Title: HADHA (Enoyl-CoA hydratase) in Gallus gallus

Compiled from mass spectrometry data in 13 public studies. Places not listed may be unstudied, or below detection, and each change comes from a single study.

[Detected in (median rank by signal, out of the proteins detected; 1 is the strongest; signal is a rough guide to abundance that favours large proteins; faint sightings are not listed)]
* liver; #47 of 3300 (2 studies, 17 to 77)
* skeletal muscle; #41 of 1000 (1 study)
* bursa of Fabricius (Gallus gallus with Reticuloendotheliosis virus); #140 of 5600 (1 study)
* DT40 cells; #170 of 5100 (2 studies)
* chondrogenic micromass culture; #260 of 5900 (1 study)
* midbrain; #270 of 5800 (1 study)
* breast muscle; #180 of 840 (2 studies, 150 to 210)
* embryonic fibroblasts; #400 of 2300 (1 study)
* brain; #1300 of 6300 (1 study)

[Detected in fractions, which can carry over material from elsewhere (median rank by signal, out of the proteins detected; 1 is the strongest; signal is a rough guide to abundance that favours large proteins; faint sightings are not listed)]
* pectoralis major muscle, sarcoplasmic reticulum; #100 of 1700 (1 study)

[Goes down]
* day 6 vs day 1 of chondrogenic culture, in chondrogenic micromass cultures from chicken embryonic limb bud chondroprogenitor cells: 1.5-fold (n=3)

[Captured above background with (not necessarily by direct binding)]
* anti-GFP pull-down of PCM1-GFP vs IgG control pull-down, in pull-downs of centriolar satellites from sucrose gradient fractions of chicken DT40 cells expressing PCM1-GFP: 63-fold (n=5)

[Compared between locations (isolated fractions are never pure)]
* migrasomes (trypsin) vs cell body, in Gallus gallus embryo cells: 2.6-fold higher (n=2)